Family with sequence similarity 82, member C, isoform CRA_a (FAM82C) in Homo sapiens

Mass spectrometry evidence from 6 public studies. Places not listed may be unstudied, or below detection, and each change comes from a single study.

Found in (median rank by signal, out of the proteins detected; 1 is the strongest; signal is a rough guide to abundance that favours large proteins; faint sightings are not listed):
T24 cells — #1800 of 5700 (1 study)
blood platelets — #1900 of 4100 (1 study)
AML cells — #2900 of 5700 (1 study)
coronary artery smooth muscle cells — #2500 of 3700 (2 studies, 2100 to 2800)

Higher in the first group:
interferon gamma (M1 polarisation) vs M-CSF-only control, in surface proteins of human monocyte-derived macrophages differentiated in culture from CD14+ blood monocytes: 2.3× (n=2)